## PTTG1IP, PTTG1 interacting protein, Equus caballus [A0A9L0SP47]

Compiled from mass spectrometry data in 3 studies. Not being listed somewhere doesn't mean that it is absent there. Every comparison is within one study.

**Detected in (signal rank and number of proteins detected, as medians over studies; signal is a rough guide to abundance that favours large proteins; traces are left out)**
superficial digital flexor tendon | #730 of 4600 (1 study)
common digital extensor tendon | #820 of 3800 (1 study)
deep digital flexor tendon | #1200 of 3900 (1 study)
myofibroblasts | #1100 of 3200 (1 study)
articular cartilage | #1700 of 3000 (1 study)